Candida albicans NMD3, 60S ribosomal export protein NMD3

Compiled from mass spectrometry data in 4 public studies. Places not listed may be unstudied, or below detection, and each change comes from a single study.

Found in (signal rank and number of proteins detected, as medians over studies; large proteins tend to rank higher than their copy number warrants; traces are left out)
  cultured cells	rank 1000 of 3600 (3 studies, 770 to 1000)
  bone marrow-derived macrophages (Mus musculus with Candida albicans)	rank 3500 of 9300 (1 study)

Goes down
  Candida albicans SC5314 cells | Lee medium vs YNB minimal medium | 2.6x (n=4)